## FADS1 (Acyl-CoA (8-3)-desaturase) in Homo sapiens [O60427] (entries 1 to 267 of 535)

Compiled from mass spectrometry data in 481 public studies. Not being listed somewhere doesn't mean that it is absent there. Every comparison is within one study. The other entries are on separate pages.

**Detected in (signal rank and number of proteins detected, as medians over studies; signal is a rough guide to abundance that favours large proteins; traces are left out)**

- neural stem cells — no. 1300 of 8400 (2 studies, 940 to 1600)
- Huh7 cells (Homo sapiens with MERS coronavirus) — no. 1300 of 6900 (1 study)
- QBI-293 cells — no. 1500 of 7000 (1 study)
- A549-hACE2 cells — no. 1600 of 6700 (1 study)
- CuFi-5 cells — no. 1200 of 3700 (1 study)
- iPSC-derived dopaminergic neurons — no. 2000 of 8800 (1 study)
- A673 cells — no. 1600 of 5900 (2 studies, 1300 to 2000)
- CD4+ T cells — no. 1900 of 7700 (1 study)
- A549-hACE2 cells (Homo sapiens with Severe acute respiratory syndrome coronavirus 2) — no. 1800 of 6700 (1 study)
- adipocytes — no. 1200 of 3000 (1 study)
- SGBS preadipocytes — no. 1100 of 2600 (1 study)
- granulosa cells — no. 1500 of 4600 (3 studies, 1200 to 2600)
- VM-Cub-1 cells — no. 1100 of 2400 (1 study)
- embryonic stem cells — no. 2000 of 7100 (6 studies, 1400 to 3900)
- CD8+ CAR-T cells — no. 1900 of 6400 (1 study)
- Huh7 cells (Homo sapiens with SARS coronavirus) — no. 1900 of 6500 (1 study)
- HEK293A cells — no. 1600 of 4400 (1 study)
- H460 cells — no. 2000 of 6500 (1 study)
- LM3 cells — no. 1800 of 5300 (1 study)
- induced pluripotent stem cells — no. 2300 of 7700 (15 studies, middle half 1800 to 2700)
- A549-ACE2 cells (Homo sapiens with Severe acute respiratory syndrome-related coronavirus) — no. 2000 of 5700 (1 study)
- ES-2 cells — no. 1800 of 4800 (1 study)
- SU.86.86 cells — no. 2300 of 7900 (1 study)
- neural progenitor cells — no. 2200 of 7300 (3 studies, 2200 to 2300)
- esophagus — no. 1200 of 1900 (1 study)
- HAP1 cells — no. 2300 of 7100 (9 studies, middle half 2000 to 3100)
- A549 cells — no. 2200 of 6400 (22 studies, middle half 1600 to 2700)
- skin fibroblasts — no. 2400 of 7300 (2 studies, 2200 to 2600)
- D283 Med cells — no. 2700 of 9600 (1 study)
- SK-MEL-147 cells — no. 2500 of 8000 (1 study)
- MRC-5 cells — no. 1700 of 3500 (1 study)
- A549 cells (Homo sapiens with Severe acute respiratory syndrome coronavirus 2) — no. 1700 of 3600 (3 studies, 1200 to 2600)
- P12-ICHIKAWA cells — no. 1700 of 3300 (1 study)
- telencephalic organoids — no. 2200 of 5900 (1 study)
- foreskin fibroblasts — no. 2100 of 5100 (2 studies, 2000 to 2200)
- A549-ACE2 cells — no. 2300 of 6000 (2 studies, 2200 to 2400)
- HEL cells — no. 2200 of 5500 (1 study)
- Huh7 cells — no. 2500 of 7300 (10 studies, middle half 1800 to 3000)
- embryoid bodies — no. 2500 of 7200 (1 study)
- Huh7 cells (Homo sapiens with Severe acute respiratory syndrome coronavirus 2) — no. 2600 of 7600 (1 study)
- induced neurons — no. 2600 of 7000 (4 studies, 1800 to 3600)
- HFE145 cells — no. 1500 of 2400 (1 study)
- iPSC-derived cardiac cells — no. 2500 of 6800 (1 study)
- HFFF-TERT fibroblasts (Homo sapiens with human cytomegalovirus) — no. 2300 of 5800 (1 study)
- C-28/I2 cells — no. 1900 of 3800 (1 study)
- stem cell-derived cerebral organoids — no. 2300 of 5600 (1 study)
- A2780 cells — no. 2700 of 7300 (3 studies, 1100 to 4900)
- iPSC-derived midbrain dopaminergic neurons — no. 2600 of 6800 (2 studies, 1700 to 3400)
- SF188 cells — no. 1700 of 2800 (1 study)
- A549-ACE2 cells (Homo sapiens with Severe acute respiratory syndrome coronavirus 2) — no. 2500 of 6000 (2 studies, 1800 to 3100)
- cerebral organoids — no. 2500 of 6100 (6 studies, 1400 to 3700)
- HT-1080 cells — no. 2900 of 8200 (3 studies, 2300 to 6000)
- A549 cells (Homo sapiens with Influenza A virus) — no. 2900 of 8600 (3 studies, 2900 to 3800)
- iPSC-derived neural cells — no. 2900 of 8300 (1 study)
- SET-2 cells — no. 2500 of 5900 (1 study)
- cholangiocytes — no. 2800 of 7500 (1 study)
- cultured adipocytes — no. 2500 of 6000 (1 study)
- bladder cancer cell lines — no. 2300 of 4900 (1 study)
- BEAS-2B cells — no. 2300 of 5200 (2 studies, 1700 to 2900)
- CaOV3 cells — no. 2300 of 5000 (1 study)
- A549 cells (Homo sapiens with Human adenovirus C serotype 5) — no. 2400 of 5600 (1 study)
- fibroblasts — no. 2800 of 7300 (3 studies, 2200 to 5000)
- HPNE cells — no. 2400 of 4900 (1 study)
- neuroblastoma cells — no. 2100 of 3800 (1 study)
- iPSC-derived neuronal cells — no. 2900 of 7600 (1 study)
- tumor pericytes — no. 2500 of 5600 (1 study)
- NIH:OVCAR-3 cells — no. 2400 of 4900 (1 study)
- IGROV1 cells — no. 2400 of 5200 (1 study)
- LX-2 cells — no. 2900 of 7300 (2 studies, 2300 to 3500)
- fibroblasts (Homo sapiens with Human betaherpesvirus 5) — no. 2800 of 6900 (1 study)
- OV231 cells — no. 2900 of 7200 (1 study)
- iPSC-derived neurons — no. 2800 of 6900 (5 studies, 1700 to 3700)
- intracellular in epithelial cells (Pseudomonas aeruginosa with Homo sapiens) — no. 2200 of 4200 (1 study)
- glioma stem cells — no. 2900 of 7000 (3 studies, 2400 to 3300)
- KYSE-270 cells — no. 3100 of 8300 (1 study)
- HSMM-C3 cells — no. 2200 of 4100 (1 study)
- MV4-11 cells — no. 2800 of 6700 (5 studies, 2100 to 4800)
- SK-N-BE(2) cells (Homo sapiens with Human alphaherpesvirus 3) — no. 2600 of 5600 (1 study)
- cervical squamous cell carcinoma cells — no. 2700 of 6300 (1 study)
- trophoblast stem cells — no. 2500 of 5200 (2 studies, 2200 to 2800)
- dermal fibroblasts — no. 2700 of 6200 (4 studies, 2100 to 4600)
- pluripotent stem cell-derived neurons — no. 2200 of 4100 (1 study)
- BLM cells — no. 3100 of 7700 (1 study)
- double-positive cells — no. 2600 of 5800 (1 study)
- hESC-derived organoids — no. 2900 of 7200 (1 study)
- GAMG cells — no. 2900 of 7000 (2 studies, 2300 to 3500)
- H1944 cells — no. 1800 of 2700 (1 study)
- colon organoids — no. 3000 of 7500 (1 study)
- hCMEC/D3 cells — no. 2600 of 5500 (2 studies, 1500 to 3700)
- HMC3 cells — no. 3200 of 8100 (2 studies, 1700 to 4700)
- NCI-H2030 cells — no. 2700 of 5600 (2 studies, 2600 to 2800)
- HFFF2 cells (Homo sapiens with Human betaherpesvirus 5) — no. 3000 of 6800 (1 study)
- T cells — no. 2400 of 4400 (1 study)
- TT cells — no. 3300 of 8100 (1 study)
- AML cells — no. 3000 of 6600 (1 study)
- HEL92.1.7 cells — no. 2800 of 5800 (1 study)
- glioblastoma stem cells — no. 2200 of 3400 (1 study)
- KGN cells — no. 2400 of 4100 (3 studies, 2200 to 2700)
- SK-N-BE(2) cells — no. 3000 of 6600 (2 studies, 2300 to 3700)
- iPSC-derived cardiomyocyte differentiation culture — no. 2400 of 4400 (1 study)
- COR-L24 cells — no. 3400 of 8500 (1 study)
- Caco-2 cells — no. 2800 of 5800 (2 studies, 2100 to 3600)
- NCI-H660 cells — no. 3600 of 9500 (1 study)
- THP-1 cells — no. 2900 of 6100 (6 studies, 2200 to 3300)
- OCI-AML2 cells — no. 2900 of 6100 (1 study)
- Mono-Mac-6 cells — no. 2900 of 6000 (1 study)
- HFFF2 cells — no. 3100 of 6700 (1 study)
- renal proximal tubular epithelial cells (Homo sapiens with BK polyomavirus) — no. 3300 of 7500 (1 study)
- neurons — no. 2900 of 5800 (1 study)
- EBC-1 cells — no. 3200 of 7100 (1 study)
- SK-OV-3 cells — no. 2700 of 4900 (1 study)
- K562 cells — no. 3000 of 6200 (19 studies, middle half 1900 to 3600)
- NCI-H838 cells — no. 2200 of 3100 (1 study)
- HFFF-TERT fibroblasts (Homo sapiens with Human betaherpesvirus 5) — no. 3000 of 6200 (1 study)
- iPSC-derived astrocytes — no. 3200 of 6800 (4 studies, 3000 to 4300)
- retinal pigment epithelium — no. 3200 of 7100 (1 study)
- HL-60 cells — no. 2900 of 5500 (2 studies, 2400 to 3300)
- placenta barrier model — no. 3300 of 7200 (1 study)
- LM2 cells — no. 3300 of 7400 (1 study)
- HK-2 cells — no. 2600 of 4600 (2 studies, 2600 to 2700)
- HFFF-TERT fibroblasts (Homo sapiens with Vaccinia virus) — no. 3300 of 6900 (2 studies, 2700 to 3800)
- HepG2 cells — no. 3400 of 7400 (14 studies, middle half 3200 to 3800)
- SH-SY5Y cells — no. 3600 of 8400 (9 studies, middle half 2900 to 4600)
- HSB-2 cells — no. 2300 of 3300 (1 study)
- pancreatic cancer cells — no. 3100 of 6300 (3 studies, 1600 to 4700)
- MDA-MB-231 cells — no. 2900 of 5600 (11 studies, middle half 2300 to 3300)
- VL-17A cells — no. 3100 of 6100 (1 study)
- OVCAR-8 cells — no. 3100 of 6000 (1 study)
- JJN-3 cells — no. 3600 of 8400 (1 study)
- OVCAR-3 cells — no. 3700 of 8700 (2 studies, 2600 to 4800)
- 1321N1 cells — no. 4200 of 11000 (1 study)
- hepatocyte spheroids — no. 2400 of 3700 (1 study)
- AC16 cells — no. 3200 of 6500 (2 studies, 3100 to 3400)
- HFFF-TERT fibroblasts — no. 3400 of 6900 (2 studies, 2700 to 4000)
- MM6 cells — no. 3100 of 5900 (1 study)
- SW480 cells — no. 3500 of 7400 (6 studies, 2800 to 4200)
- EA.hy926 cells — no. 3600 of 7900 (2 studies, 3200 to 3900)
- HEK293 cells — no. 3400 of 7100 (21 studies, middle half 2900 to 4500)
- NT2-D1 cells — no. 2800 of 4800 (1 study)
- LPS141 cells — no. 3700 of 8200 (1 study)
- Merkel cell carcinoma xenograft tumor (Homo sapiens with Mus musculus) — no. 4200 of 11000 (1 study)
- NBL-S cells — no. 2600 of 3900 (1 study)
- KG-1 cells — no. 3200 of 6000 (1 study)
- Caco-2 cells (Homo sapiens with Severe acute respiratory syndrome coronavirus 2) — no. 3300 of 6300 (2 studies, 3000 to 3600)
- Ishikawa cells — no. 3000 of 5400 (2 studies, 2400 to 3600)
- BE(2)-C cells — no. 3500 of 7400 (1 study)
- JHOC-5 cells — no. 3400 of 6900 (2 studies, 2900 to 3900)
- U2OS cells — no. 3500 of 7000 (10 studies, middle half 3000 to 4000)
- RPE-1 cells — no. 2800 of 4600 (1 study)
- KG-1a cells — no. 3200 of 6000 (1 study)
- PEO1 cells — no. 3300 of 6300 (1 study)
- neutrophils — no. 2900 of 5000 (1 study)
- K029A cells — no. 3300 of 6300 (1 study)
- kidney endothelial cells — no. 3900 of 8500 (1 study)
- OCI-AML3 cells — no. 2800 of 4300 (3 studies, 2200 to 3000)
- iPSC-derived macrophages — no. 4000 of 9100 (1 study)
- Calu-3 cells — no. 3600 of 7400 (1 study)
- 293T cells — no. 3700 of 7600 (1 study)
- bone marrow mesenchymal stem cells — no. 3600 of 7100 (1 study)
- acute myeloid leukemia cells — no. 2800 of 4300 (1 study)
- RH36 cells — no. 2800 of 4300 (1 study)
- renal proximal tubular epithelial cells — no. 3700 of 7500 (1 study)
- 293T cells (Homo sapiens with Severe acute respiratory syndrome coronavirus 2) — no. 3700 of 7600 (1 study)
- brain endothelial cells — no. 4000 of 8500 (1 study)
- HUVEC-CS cells — no. 3300 of 5900 (1 study)
- Ewing sarcoma cells — no. 3700 of 7300 (1 study)
- BT-549 cells — no. 3700 of 7200 (2 studies, 2600 to 4800)
- hTERT RPE-1 cells — no. 3700 of 7100 (1 study)
- Mast97 cells — no. 4100 of 8700 (1 study)
- MM1 cells — no. 3400 of 5900 (1 study)
- Jurkat cells — no. 3800 of 7500 (9 studies, middle half 2700 to 4500)
- GSC456 glioblastoma stem cells — no. 3800 of 7000 (1 study)
- ML-2 cells — no. 3400 of 5800 (1 study)
- A375 cells — no. 3500 of 6100 (5 studies, 2000 to 4600)
- 22Rv1 cells — no. 3600 of 6300 (4 studies, 2400 to 4300)
- fibroblasts (Homo sapiens with human cytomegalovirus) — no. 3700 of 6600 (1 study)
- pluripotent stem cells — no. 3400 of 5600 (1 study)
- DU145 cells — no. 3600 of 6200 (2 studies, 3300 to 3800)
- MOLM-13 cells — no. 3500 of 5800 (3 studies, 2500 to 4800)
- PL-21 cells — no. 3500 of 5700 (1 study)
- iPSC-derived microglia — no. 3700 of 6500 (1 study)
- urothelial cells — no. 4000 of 7500 (1 study)
- U-87 MG cells — no. 4100 of 7900 (2 studies, 3500 to 4700)
- Ewing sarcoma xenograft tumors (Homo sapiens with Mus musculus) — no. 3400 of 5600 (1 study)
- PLB-985 cells — no. 3500 of 5900 (1 study)
- RD cells — no. 4000 of 7700 (2 studies, 3200 to 4900)
- NCI-H1975 cells — no. 4100 of 7900 (1 study)
- ME-1 cells — no. 3500 of 5800 (1 study)
- iPSC-derived myoblasts — no. 3500 of 5700 (1 study)
- intestinal organoid monolayers (Homo sapiens with microbial community) — no. 3700 of 6300 (1 study)
- Kasumi-1 cells — no. 3300 of 5200 (2 studies, 2800 to 3900)
- pericytes — no. 3700 of 6500 (1 study)
- SK-N-BE(2)-C cells — no. 3200 of 4700 (1 study)
- HaCaT cells — no. 4400 of 9000 (2 studies, 4300 to 4500)
- U937 cells — no. 3500 of 5800 (5 studies, 2500 to 4400)
- prostate cancer cells — no. 4300 of 8400 (2 studies, 4000 to 4600)
- urothelial cells (Homo sapiens with BK polyomavirus) — no. 4100 of 7500 (1 study)
- iPSC-derived cardiomyocytes — no. 3700 of 6400 (4 studies, 2800 to 4100)
- SIG-M5 cells — no. 3600 of 5800 (1 study)
- UT-7 cells — no. 3600 of 5900 (1 study)
- HCCLM3 cells — no. 3600 of 5800 (1 study)
- MDA-MB-468 cells — no. 4900 of 11000 (1 study)
- Calu-3 cells (Homo sapiens with Severe acute respiratory syndrome coronavirus 2) — no. 4000 of 7400 (1 study)
- lung endothelial cells — no. 4400 of 8500 (1 study)
- brain organoids (Homo sapiens with Oropouche virus) — no. 3400 of 5200 (1 study)
- JeKo-1 cells — no. 3500 of 5500 (1 study)
- NALM-6 cells — no. 4300 of 8100 (1 study)
- liver sinusoidal endothelial cells — no. 3900 of 6800 (1 study)
- SCaBER cells — no. 3500 of 5400 (1 study)
- NCI-H1568 cells — no. 4000 of 7200 (1 study)
- MCF-7 cells — no. 4000 of 7100 (8 studies, middle half 3200 to 4500)
- WM239A cells — no. 4100 of 7200 (1 study)
- UM-UC-3 cells — no. 3400 of 5200 (1 study)
- monocyte-derived macrophages — no. 3800 of 6200 (2 studies, 3400 to 4200)
- SK-MEL-2 cells — no. 3900 of 6600 (1 study)
- brain microvascular endothelial cells — no. 3900 of 6500 (2 studies, 3600 to 4200)
- iPSC-derived midbrain progenitor cells — no. 4000 of 6700 (1 study)
- liver spheroids — no. 3700 of 5900 (1 study)
- MOLT-4 cells — no. 3500 of 5000 (1 study)
- HEK293T cells — no. 4200 of 7500 (10 studies, middle half 3300 to 5400)
- SEM cells — no. 4400 of 8100 (1 study)
- LNCaP cells — no. 3900 of 6400 (4 studies, 3200 to 4100)
- lentoid bodies — no. 4600 of 8700 (1 study)
- soleus muscle — no. 3700 of 5800 (1 study)
- NB1 cells — no. 4500 of 8300 (2 studies, 4000 to 5000)
- PANC-1 cells — no. 4200 of 7200 (4 studies, 3500 to 4500)
- RS4;11 cells — no. 3800 of 5800 (1 study)
- SaOS-2 cells — no. 4100 of 7000 (1 study)
- EOL-1 cells — no. 3800 of 5900 (1 study)
- HCT116 cells — no. 4600 of 8700 (5 studies, 4000 to 5700)
- BT-474 cells — no. 4400 of 7700 (2 studies, 3800 to 4900)
- SW620 cells — no. 4300 of 7300 (2 studies, 3900 to 4700)
- PSN1 cells — no. 4700 of 8900 (1 study)
- SUM159PT cells — no. 3800 of 5600 (3 studies, 3400 to 3800)
- HUVEC — no. 4700 of 8900 (2 studies, 4500 to 5000)
- pericytes (Homo sapiens with Human immunodeficiency virus 1 with Severe acute respiratory syndrome coronavirus 2) — no. 4100 of 6500 (1 study)
- LP-1 cells — no. 4600 of 8100 (1 study)
- cortical organoids — no. 4000 of 6100 (1 study)
- pericytes (Homo sapiens with Severe acute respiratory syndrome coronavirus 2) — no. 4100 of 6500 (1 study)
- PC-3 cells — no. 4400 of 7500 (5 studies, 3200 to 4600)
- NB4 cells — no. 4000 of 6000 (1 study)
- aortic endothelial cells — no. 4800 of 8600 (1 study)
- MDA-MB-231-LM2 cells — no. 3900 of 5600 (1 study)
- NCI-H292 cells — no. 4000 of 6000 (1 study)
- H441 cells — no. 4600 of 7700 (2 studies, 4300 to 4800)
- MAST109 cells — no. 4900 of 8700 (1 study)
- glioblastoma cells — no. 4500 of 7200 (3 studies, 1300 to 4500)
- SKM-1 cells — no. 4100 of 6000 (1 study)
- cardiac endothelial cells — no. 4800 of 8400 (1 study)
- MIA PaCa-2 cells — no. 4600 of 7700 (2 studies, 4600 to 4700)
- Hep3B2.1-7 cells — no. 4300 of 6600 (1 study)
- SD-1 cells — no. 4000 of 5700 (1 study)
- ARPE-19 cells — no. 4800 of 8300 (1 study)
- SW1463 cells — no. 4900 of 8600 (1 study)
- A431 cells — no. 4700 of 7900 (1 study)
- Flp-In T-REx 293 cells — no. 4900 of 8300 (1 study)
- IMR-90 cells — no. 4600 of 7500 (1 study)
- NCI-H929 cells — no. 5000 of 8500 (1 study)
- liver endothelial cells — no. 5000 of 8400 (1 study)
- OV81.2 cells — no. 4600 of 7200 (1 study)
- MCF10A cells — no. 5000 of 8300 (2 studies, 3800 to 6100)
- prostate cancer organoids — no. 4600 of 7100 (1 study)
- colorectal cancer organoids — no. 4400 of 6400 (1 study)
- giant cell tumor of bone cells — no. 4600 of 7000 (1 study)
- hepatic stellate cells — no. 4400 of 6400 (1 study)
- T-ALL cells — no. 4800 of 7500 (1 study)
- MelJuSo cells — no. 4500 of 6700 (1 study)